Title: JEQ12_009055, Uncharacterized protein, Ovis aries

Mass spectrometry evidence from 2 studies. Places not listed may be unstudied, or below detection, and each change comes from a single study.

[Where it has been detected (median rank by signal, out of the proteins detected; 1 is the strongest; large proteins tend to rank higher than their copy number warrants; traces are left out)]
liver | no. 250 of 4800 (1 study)

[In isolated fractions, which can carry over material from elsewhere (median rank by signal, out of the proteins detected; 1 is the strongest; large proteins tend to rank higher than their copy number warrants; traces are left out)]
amniotic epithelial cells, culture medium | no. 290 of 2400 (1 study)
amniotic epithelial cells, microvesicle-depleted culture medium | no. 450 of 2100 (1 study)